Phospholipid-transporting ATPase accessory subunit CDC50 (CDC50), Saccharomyces cerevisiae

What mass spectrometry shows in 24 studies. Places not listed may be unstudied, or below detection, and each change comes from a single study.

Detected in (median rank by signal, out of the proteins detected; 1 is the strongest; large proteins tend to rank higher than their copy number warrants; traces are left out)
- cultured cells | rank 2300 of 4000 (19 studies, middle half 2000 to 2600)

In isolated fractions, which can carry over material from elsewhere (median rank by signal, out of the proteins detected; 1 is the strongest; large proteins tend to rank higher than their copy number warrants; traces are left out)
- cultured cells, carbonate-washed membranes | rank 600 of 2900 (1 study)
- cultured cells, ER membranes, Rtn1 immunoisolation | rank 600 of 2300 (1 study)
- cultured cells, ER membranes, Elo3 immunoisolation | rank 590 of 2100 (1 study)
- cultured cells, 24,000 g pellet | rank 1000 of 3400 (1 study)

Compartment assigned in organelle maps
- Golgi apparatus | yeast cells

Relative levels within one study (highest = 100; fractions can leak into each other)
- fractions of cultured cells: ER membranes, Rtn1 immunoisolation 100, carbonate-washed membranes 64, crude membranes 28, whole 11
- fractions of cultured cells: 24,000 g pellet 100, 12,000 g pellet 88, 6,000 g pellet 44, 3,000 g pellet 28, down to 78,000 g pellet 14

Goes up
- 2 ug/ml tunicamycin (3 h) vs untreated, in whole-cell homogenate of Saccharomyces cerevisiae (strain SSY122) cells grown in SCD medium: 1.7× (n=3)
- vps1 deletion vs wild type, in vacuoles isolated from Saccharomyces cerevisiae cells: 2.4× (n=3)

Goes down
- desiccated and rehydrated soluble fraction vs total lysate, in clarified lysate of Saccharomyces cerevisiae BY4742 cells from log-phase culture: 2× (n=3)
- 37 °C vs 23 °C in wild type, in mitochondria isolated from Saccharomyces cerevisiae YPH499 cells: 2.3× (n=4)

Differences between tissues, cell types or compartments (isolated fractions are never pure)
- Elo3-isolated ER membranes vs whole cell lysate, in Saccharomyces cerevisiae cells expressing Elo3 bait grown in SCD complete medium: 17× higher (n=3)
- Rtn1-isolated ER membranes vs whole cell lysate, in Saccharomyces cerevisiae cells expressing Rtn1 bait grown in SCD complete medium: 16× higher (n=3)